**lpl3, Uncharacterized lipoprotein SAUSA300_0415, Staphylococcus aureus**

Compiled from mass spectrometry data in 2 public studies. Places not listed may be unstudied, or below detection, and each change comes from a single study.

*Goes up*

  6 h vs 3 h of growth [secreted proteins from Staphylococcus aureus USA300 LAC cultures grown in TSB]: 2.3-fold (n=4)
  growth in milk vs growth on BHI [Staphylococcus aureus JE2 (MRSA) cultures grown on agar]: 7.4-fold (n=5)
  growth in milk vs growth on bovine serum [Staphylococcus aureus JE2 (MRSA) cultures grown on agar]: 24-fold (n=5)

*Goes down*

  growth on bovine serum vs growth on BHI [Staphylococcus aureus JE2 (MRSA) cultures grown on agar]: 2.4-fold (n=5)